Title: Archaeal thermosome (ths4) in Nitrososphaera viennensis

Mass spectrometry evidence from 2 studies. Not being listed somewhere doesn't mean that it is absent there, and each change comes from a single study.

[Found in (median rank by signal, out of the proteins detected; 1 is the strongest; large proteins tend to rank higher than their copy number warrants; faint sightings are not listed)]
• cultured cells	rank 200 of 1100 (2 studies, 130 to 280)

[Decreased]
• Nitrososphaera viennensis strain EN76 cultures | 0 mM vs 0.25 mM inorganic carbon, with pyruvate | 16× (n=5)
• Nitrososphaera viennensis strain EN76 cultures | 0.1 mM vs 0.25 mM inorganic carbon, with pyruvate | 18× (n=5)